Sus scrofa XP_020947093.1 (serine hydrolase-like protein 2 isoform X2)

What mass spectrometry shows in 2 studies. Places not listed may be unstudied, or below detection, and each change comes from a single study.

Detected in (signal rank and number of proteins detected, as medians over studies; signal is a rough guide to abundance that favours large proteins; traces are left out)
- skeletal muscle (thigh) | no. 650 of 1700 (1 study)
- skeletal muscle (upper arm) | no. 690 of 1600 (1 study)
- skeletal muscle | no. 720 of 1400 (1 study)
- heart | no. 1000 of 1700 (1 study)

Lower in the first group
- DMD exon 52 deletion vs wild type, younger than 1 week — skeletal muscle of domestic pigs — 2-fold (n=4)